## Pseudomonas entomophila PSEEN3893 (Putative pterin-4-alpha-carbinolamine dehydratase)

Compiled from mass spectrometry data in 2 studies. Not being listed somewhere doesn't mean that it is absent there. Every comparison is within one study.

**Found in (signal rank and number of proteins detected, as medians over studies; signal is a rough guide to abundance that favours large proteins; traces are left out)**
* gut (Drosophila melanogaster with Pseudomonas entomophila) [no. 1100 of 4900 (1 study)]
* cultured cells [no. 1700 of 3200 (1 study)]

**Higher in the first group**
* dissected guts of adult male Drosophila melanogaster; P. entomophila infection (6 h) vs uninfected: quantified only in male 6 h infected (n=5)
* dissected guts of adult male Drosophila melanogaster; P. entomophila infection (16 h) vs uninfected: quantified only in male 16 h infected (n=5)
* dissected guts of adult female Drosophila melanogaster; P. entomophila infection (16 h) vs uninfected: quantified only in female 16 h infected (n=5)